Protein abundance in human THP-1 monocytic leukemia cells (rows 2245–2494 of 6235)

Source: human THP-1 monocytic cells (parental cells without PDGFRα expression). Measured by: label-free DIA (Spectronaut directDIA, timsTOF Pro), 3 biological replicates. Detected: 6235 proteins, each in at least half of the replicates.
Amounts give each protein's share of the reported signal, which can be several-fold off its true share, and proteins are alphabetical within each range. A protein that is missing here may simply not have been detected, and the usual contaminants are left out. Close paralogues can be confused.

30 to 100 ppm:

| gene name | protein name |
| --- | --- |
| AAK1 | AP2-associated protein kinase 1 |
| ABCF3 | ATP-binding cassette sub-family F member 3 |
| ABHD12 | Lysophosphatidylserine lipase ABHD12 |
| ABRAXAS2 | BRISC complex subunit Abraxas 2 |
| ACAA1 | 3-ketoacyl-CoA thiolase, peroxisomal |
| ACOT11 | Acyl-coenzyme A thioesterase 11 |
| ADI1 | Acireductone dioxygenase |
| AGK | Acylglycerol kinase, mitochondrial |
| AGPAT2 | 1-acyl-sn-glycerol-3-phosphate acyltransferase beta |
| AGPAT5 | 1-acyl-sn-glycerol-3-phosphate acyltransferase epsilon |
| AKAP8 | A-kinase anchor protein 8 |
| ALG5 | Dolichyl-phosphate beta-glucosyltransferase |
| AP3S1 | AP-3 complex subunit sigma-1 |
| ARHGEF7 | Rho guanine nucleotide exchange factor 7 |
| ARL3 | ADP-ribosylation factor-like protein 3 |
| ARRB1 | Beta-arrestin-1 |
| ASCC3 | Activating signal cointegrator 1 complex subunit 3 |
| ATL3 | Atlastin-3 |
| ATP2B4 | Plasma membrane calcium-transporting ATPase 4 |
| ATP5ME | ATP synthase F(0) complex subunit e, mitochondrial |
| ATP5MJ | ATP synthase F(0) complex subunit j, mitochondrial |
| AZU1 | Azurocidin |
| BMS1 | Ribosome biogenesis protein BMS1 homolog |
| BRAT1 | Integrator complex assembly factor BRAT1 |
| BUD31 | Protein BUD31 homolog |
| C11orf98 | Uncharacterized protein C11orf98 |
| C9orf78 | Splicing factor C9orf78 |
| CALCOCO2 | Calcium-binding and coiled-coil domain-containing protein 2 |
| CASP7 | Caspase-7 |
| CCDC25 | Coiled-coil domain-containing protein 25 |
| CCDC43 | Coiled-coil domain-containing protein 43 |
| CD2BP2 | CD2 antigen cytoplasmic tail-binding protein 2 |
| CD70 | CD70 antigen |
| CDK5RAP3 | CDK5 regulatory subunit-associated protein 3 |
| CEP170 | Centrosomal protein of 170 kDa |
| CFAP20 | Cilia- and flagella-associated protein 20 |
| CFDP1 | Craniofacial development protein 1 |
| CHAF1A | Chromatin assembly factor 1 subunit A |
| CHMP1A | Charged multivesicular body protein 1a |
| CHMP3 | Charged multivesicular body protein 3 |
| CLPTM1L | Lipid scramblase CLPTM1L |
| CLUH | Clustered mitochondria protein homolog |
| CMTR1 | Cap-specific mRNA (nucleoside-2'-O-)-methyltransferase 1 |
| CNBP | CCHC-type zinc finger nucleic acid binding protein |
| COPS4 | COP9 signalosome complex subunit 4 |
| COX5B | Cytochrome c oxidase subunit 5B, mitochondrial |
| CPM | Carboxypeptidase M |
| CPOX | Oxygen-dependent coproporphyrinogen-III oxidase, mitochondrial |
| CPVL | Probable serine carboxypeptidase CPVL |
| CSNK2B | Casein kinase II subunit beta |
| CTBP2 | C-terminal-binding protein 2 |
| CTCF | Transcriptional repressor CTCF |
| CTDP1 | RNA polymerase II subunit A C-terminal domain phosphatase |
| CUL5 | Cullin-5 |
| DAGLB | Diacylglycerol lipase-beta |
| DCTN1 | Dynactin subunit 1 |
| DCTN5 | Dynactin subunit 5 |
| DDX20 | Probable ATP-dependent RNA helicase DDX20 |
| DGLUCY | D-glutamate cyclase, mitochondrial |
| DHCR7 | 7-dehydrocholesterol reductase |
| DNAAF5 | Dynein axonemal assembly factor 5 |
| DNTTIP2 | Deoxynucleotidyltransferase terminal-interacting protein 2 |
| DR1 | Protein Dr1 |
| DRG2 | Developmentally-regulated GTP-binding protein 2 |
| DUSP3 | Dual specificity protein phosphatase 3 |
| EHHADH | Peroxisomal bifunctional enzyme |
| EHMT2 | Histone-lysine N-methyltransferase EHMT2 |
| EI24 | Etoposide-induced protein 2.4 homolog |
| EIF1AX | Eukaryotic translation initiation factor 1A, X-chromosomal |
| EMB | Embigin |
| EMC2 | ER membrane protein complex subunit 2 |
| ENG | Endoglin |
| EXOC4 | Exocyst complex component 4 |
| EXOSC8 | Exosome complex component RRP43 |
| FADS2 | Acyl-CoA 6-desaturase |
| FBP1 | Fructose-1,6-bisphosphatase 1 |
| FHOD1 | FH1/FH2 domain-containing protein 1 |
| FMNL1 | Formin-like protein 1 |
| GALNT2 | Polypeptide N-acetylgalactosaminyltransferase 2 |
| GALT | Galactose-1-phosphate uridylyltransferase |
| GAR1 | H/ACA ribonucleoprotein complex subunit 1 |
| GCDH | Glutaryl-CoA dehydrogenase, mitochondrial |
| GDI1 | Rab GDP dissociation inhibitor alpha |
| GEMIN5 | Gem-associated protein 5 |
| GGT1 | Glutathione hydrolase 1 proenzyme |
| GLUL | Glutamine synthetase |
| GOLGA2 | Golgin subfamily A member 2 |
| GOLGA5 | Golgin subfamily A member 5 |
| GOLGB1 | Golgin subfamily B member 1 |
| GOLIM4 | Golgi integral membrane protein 4 |
| GOPC | Golgi-associated PDZ and coiled-coil motif-containing protein |
| GPHN | Gephyrin |
| GPKOW | G-patch domain and KOW motifs-containing protein |
| GRN | Progranulin |
| GTF2F2 | General transcription factor IIF subunit 2 |
| GUSB | Beta-glucuronidase |
| GYS1 | Glycogen [starch] synthase, muscle |
| H6PD | GDH/6PGL endoplasmic bifunctional protein |
| HAUS8 | HAUS augmin-like complex subunit 8 |
| HAX1 | HCLS1-associated protein X-1 |
| HDDC2 | 5'-deoxynucleotidase HDDC2 |
| HGS | Hepatocyte growth factor-regulated tyrosine kinase substrate |
| HMGN5 | High mobility group nucleosome-binding domain-containing protein 5 |
| IGBP1 | Immunoglobulin-binding protein 1 |
| IKBIP | Inhibitor of nuclear factor kappa-B kinase-interacting protein |
| IKZF1 | DNA-binding protein Ikaros |
| ILVBL | 2-hydroxyacyl-CoA lyase 2 |
| IMP4 | U3 small nucleolar ribonucleoprotein protein IMP4 |
| KIAA0930 | Uncharacterized protein KIAA0930 |
| KIF11 | Kinesin-like protein KIF11 |
| KIF4A | Chromosome-associated kinesin KIF4A |
| LAMTOR3 | Ragulator complex protein LAMTOR3 |
| LEO1 | RNA polymerase-associated protein LEO1 |
| LRRC40 | Leucine-rich repeat-containing protein 40 |
| LRRC57 | Leucine-rich repeat-containing protein 57 |
| LSM2 | U6 snRNA-associated Sm-like protein LSm2 |
| LYPLA2 | Acyl-protein thioesterase 2 |
| MAK16 | Protein MAK16 homolog |
| MAP1S | Microtubule-associated protein 1S |
| MAP4K1 | Mitogen-activated protein kinase kinase kinase kinase 1 |
| MARCKSL1 | MARCKS-related protein |
| MAVS | Mitochondrial antiviral-signaling protein |
| MBD1 | Methyl-CpG-binding domain protein 1 |
| MBOAT7 | Membrane-bound acylglycerophosphatidylinositol O-acyltransferase MBOAT7 |
| MEPCE | 7SK snRNA methylphosphate capping enzyme |
| METTL13 | eEF1A lysine and N-terminal methyltransferase |
| MOB3A | MOB kinase activator 3A |
| MPDU1 | Mannose-P-dolichol utilization defect 1 protein |
| MRPL15 | Large ribosomal subunit protein uL15m |
| MRPL34 | Large ribosomal subunit protein bL34m |
| MRPS11 | Small ribosomal subunit protein uS11m |
| MRPS23 | Small ribosomal subunit protein mS23 |
| MRPS26 | Small ribosomal subunit protein mS26 |
| MRPS28 | Small ribosomal subunit protein bS1m |
| MRPS5 | Small ribosomal subunit protein uS5m |
| MRPS7 | Small ribosomal subunit protein uS7m |
| MRRF | Ribosome-recycling factor, mitochondrial |
| NADK2 | NAD kinase 2, mitochondrial |
| NAPG | Gamma-soluble NSF attachment protein |
| NCBP2 | Nuclear cap-binding protein subunit 2 |
| NDC1 | Nucleoporin NDC1 |
| NDC80 | Kinetochore protein NDC80 homolog |
| NDUFA11 | NADH dehydrogenase [ubiquinone] 1 alpha subcomplex subunit 11 |
| NDUFA4 | Cytochrome c oxidase subunit NDUFA4 |
| NDUFB7 | NADH dehydrogenase [ubiquinone] 1 beta subcomplex subunit 7 |
| NELFCD | Negative elongation factor C/D |
| NELFE | Negative elongation factor E |
| NEMF | Ribosome quality control complex subunit NEMF |
| NENF | Neudesin |
| NFYC | Nuclear transcription factor Y subunit gamma |
| NGDN | Neuroguidin |
| NIF3L1 | NIF3-like protein 1 |
| NLE1 | Notchless protein homolog 1 |
| NOB1 | RNA-binding protein NOB1 |
| NOL7 | U3 small nucleolar RNA-associated protein NOL7 |
| NSMAF | Protein FAN |
| NT5DC3 | 5'-nucleotidase domain-containing protein 3 |
| NUMB | Protein numb homolog |
| NUP43 | Nucleoporin Nup43 |
| NXN | Nucleoredoxin |
| OSBPL1A | Oxysterol-binding protein-related protein 1 |
| OTUD6B | Deubiquitinase OTUD6B |
| PCID2 | PCI domain-containing protein 2 |
| PDLIM2 | PDZ and LIM domain protein 2 |
| PEX11B | Peroxisomal membrane protein 11B |
| PHAX | Phosphorylated adapter RNA export protein |
| PHIP | PH-interacting protein |
| PIGT | GPI-anchor transamidase component PIGT |
| PIR | Pirin |
| PITRM1 | Presequence protease, mitochondrial |
| PLCB3 | 1-phosphatidylinositol 4,5-bisphosphate phosphodiesterase beta-3 |
| PLSCR1 | Phospholipid scramblase 1 |
| PNKP | Bifunctional polynucleotide phosphatase/kinase |
| POLA1 | DNA polymerase alpha catalytic subunit |
| POLR2C | DNA-directed RNA polymerase II subunit RPB3 |
| POLR2H | DNA-directed RNA polymerases I, II, and III subunit RPABC3 |
| PPM1A | Protein phosphatase 1A |
| PPP6R3 | Serine/threonine-protein phosphatase 6 regulatory subunit 3 |
| PRCC | Proline-rich protein PRCC |
| PRKAR1A | cAMP-dependent protein kinase type I-alpha regulatory subunit |
| PRPF4 | U4/U6 small nuclear ribonucleoprotein Prp4 |
| PRPSAP2 | Phosphoribosyl pyrophosphate synthase-associated protein 2 |
| PSMB5 | Proteasome subunit beta type-5 |
| PSME3IP1 | PSME3-interacting protein |
| PTPN12 | Tyrosine-protein phosphatase non-receptor type 12 |
| PTPRJ | Receptor-type tyrosine-protein phosphatase eta |
| QNG1 | Queuosine 5'-phosphate N-glycosylase/hydrolase |
| QRICH1 | Transcriptional regulator QRICH1 |
| RAB13 | Ras-related protein Rab-13 |
| RAB31 | Ras-related protein Rab-31 |
| RAB4A | Ras-related protein Rab-4A |
| RAB8B | Ras-related protein Rab-8B |
| RAD21 | Double-strand-break repair protein rad21 homolog |
| RB1 | Retinoblastoma-associated protein |
| RBM33 | RNA-binding protein 33 |
| RNF114 | E3 ubiquitin-protein ligase RNF114 |
| RNF185 | E3 ubiquitin-protein ligase RNF185 |
| RPS6KA3 | Ribosomal protein S6 kinase alpha-3 |
| RPUSD2 | Pseudouridylate synthase RPUSD2 |
| RRP8 | Ribosomal RNA-processing protein 8 |
| RTN2 | Reticulon-2 |
| SAP30BP | SAP30-binding protein |
| SARS2 | Serine--tRNA ligase, mitochondrial |
| SCLY | Selenocysteine lyase |
| SDF2 | Stromal cell-derived factor 2 |
| SEC23IP | SEC23-interacting protein |
| SEPTIN8 | Septin-8 |
| SERF2 | Small EDRK-rich factor 2 |
| SFT2D2 | Vesicle transport protein SFT2B |
| SLC17A5 | Sialin |
| SLC25A19 | Mitochondrial thiamine pyrophosphate carrier |
| SLC43A3 | Equilibrative nucleobase transporter 1 |
| SMPD4 | Sphingomyelin phosphodiesterase 4 |
| SNAP29 | Synaptosomal-associated protein 29 |
| SNX12 | Sorting nexin-12 |
| SPNS1 | Protein spinster homolog 1 |
| SPR | Sepiapterin reductase |
| SRSF10 | Serine/arginine-rich splicing factor 10 |
| SRSF4 | Serine/arginine-rich splicing factor 4 |
| STAT6 | Signal transducer and activator of transcription 6 |
| STAU1 | Double-stranded RNA-binding protein Staufen homolog 1 |
| STAU2 | Double-stranded RNA-binding protein Staufen homolog 2 |
| STX12 | Syntaxin-12 |
| STX7 | Syntaxin-7 |
| SUZ12 | Polycomb protein SUZ12 |
| TBCE | Tubulin-specific chaperone E |
| TBL2 | Transducin beta-like protein 2 |
| THUMPD3 | tRNA (guanine(6)-N(2))-methyltransferase THUMP3 |
| THYN1 | Thymocyte nuclear protein 1 |
| TIA1 | Cytotoxic granule associated RNA binding protein TIA1 |
| TIMM17B | Mitochondrial import inner membrane translocase subunit Tim17-B |
| TIMM23 | Mitochondrial import inner membrane translocase subunit Tim23 |
| TMEM70 | Transmembrane protein 70, mitochondrial |
| TONSL | Tonsoku-like protein |
| TRA2A | Transformer-2 protein homolog alpha |
| TRIP12 | E3 ubiquitin-protein ligase TRIP12 |
| TRIP6 | Thyroid receptor-interacting protein 6 |
| TRNT1 | CCA tRNA nucleotidyltransferase 1, mitochondrial |
| TSR1 | Pre-rRNA-processing protein TSR1 homolog |
| UBE2G2 | Ubiquitin-conjugating enzyme E2 G2 |
| UBE3A | Ubiquitin-protein ligase E3A |
| UQCRFS1 | Cytochrome b-c1 complex subunit Rieske, mitochondrial |
| USP19 | Ubiquitin carboxyl-terminal hydrolase 19 |
| USP47 | Ubiquitin carboxyl-terminal hydrolase 47 |
| WDR75 | WD repeat-containing protein 75 |
| WDR91 | WD repeat-containing protein 91 |
| YES1 | Tyrosine-protein kinase Yes |
| YIPF4 | Protein YIPF4 |
| YTHDC1 | YTH domain-containing protein 1 |
| ZNF512 | Zinc finger protein 512 |